Title: Yersinia pestis YPO1040 – UPF0325 protein YPO1040/y3141/YP_2811

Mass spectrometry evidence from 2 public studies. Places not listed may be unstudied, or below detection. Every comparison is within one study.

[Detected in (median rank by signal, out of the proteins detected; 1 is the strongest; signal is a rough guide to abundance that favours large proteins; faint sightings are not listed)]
- flea proventriculus (Yersinia pestis with Xenopsylla cheopis) [rank 350 of 1300 (1 study)]

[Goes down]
- hdfR deletion vs wild type, grown at 21 °C, in Yersinia pestis KIM10+ grown in LB broth at 21 °C to mid-exponential phase: 1.7x (n=5)
- hdfR deletion vs wild type, grown at 37 °C, in Yersinia pestis KIM10+ grown in LB broth at 37 °C to mid-exponential phase: 1.5x (n=5)